PA14_60110 (dUTPase domain-containing protein) in Pseudomonas aeruginosa

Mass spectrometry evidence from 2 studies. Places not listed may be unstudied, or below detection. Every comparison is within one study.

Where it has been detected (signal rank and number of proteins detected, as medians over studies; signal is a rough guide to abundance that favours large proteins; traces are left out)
pellicle biofilm: #1000 of 1800 (1 study)
cultured cells: #2900 of 4400 (1 study)

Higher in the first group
nutrient-replete growth vs 48 h nitrogen starvation, in Pseudomonas aeruginosa UCBPP-PA14 cells in MOPS minimal medium: 1.7x (n=4)